## CTHT_0071450, sphingolipid C(9)-methyltransferase, Chaetomium thermophilum [G0SFN1]

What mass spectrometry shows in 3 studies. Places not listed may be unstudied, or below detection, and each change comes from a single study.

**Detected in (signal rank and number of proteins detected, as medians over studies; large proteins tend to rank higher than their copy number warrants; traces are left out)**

- mycelium [no. 470 of 3700 (1 study)]
- cultured cells [no. 1100 of 5000 (1 study)]

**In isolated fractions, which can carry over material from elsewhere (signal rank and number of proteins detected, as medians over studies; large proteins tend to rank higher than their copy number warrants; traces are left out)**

- cultured cells, high-molecular-weight SEC fractions [no. 550 of 3000 (1 study)]